Title: Meltf – Melanotransferrin in Mus musculus

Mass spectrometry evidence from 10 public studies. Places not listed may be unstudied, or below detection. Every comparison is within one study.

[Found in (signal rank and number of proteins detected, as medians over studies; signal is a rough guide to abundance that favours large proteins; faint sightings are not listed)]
• nucleus pulposus [no. 73 of 4300 (1 study)]
• ear dermis [no. 140 of 2000 (1 study)]
• trachea [no. 270 of 1300 (1 study)]
• forepaw [no. 2200 of 3500 (1 study)]
• tendon [no. 2300 of 3600 (1 study)]
• MIN6 cells [no. 5100 of 8300 (1 study)]

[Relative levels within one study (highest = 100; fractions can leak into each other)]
• fractions of 4T1 cells: motile vesicles 100, 2800 g pellet 99, large extracellular vesicles 31, small extracellular vesicles 28, down to blebbisomes 26

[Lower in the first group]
• secreted proteins in concentrated culture supernatant of mouse 9091 pancreatic cancer cells; trametinib plus nintedanib (3 days) vs untreated: 2.3-fold (n=3)
• tibial cortical bone of adult male C57BL/6JCrl mice with bone marrow removed; bispecific anti-sclerostin/DKK1 antibody vs vehicle, in control-diet mice: quantified only in control vehicle (n=5)
• cultured primary mouse mast cells; IgE and IL-33 vs untreated: quantified only in untreated (n=4)
• cultured primary mouse mast cells; IL-4 and IL-33 vs untreated: quantified only in untreated (n=4)
• cultured primary mouse mast cells; IgE, IL-4 and IL-33 vs untreated: 7.8-fold (n=4)
• nucleus pulposus tissue from caudal intervertebral discs of mice; increased flexion loading (Ca3-6) vs normal loading (Ca6-9), in Sdc4 knockout mice: 2.1-fold (n=3)

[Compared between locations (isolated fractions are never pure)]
• extracellular vesicles from mouse 4T1 breast cancer cells; MoVes vs small EVs: 4-fold higher (n=3)
• extracellular vesicles from mouse 4T1 breast cancer cells; MoVes vs large EVs: 2.8-fold higher (n=3)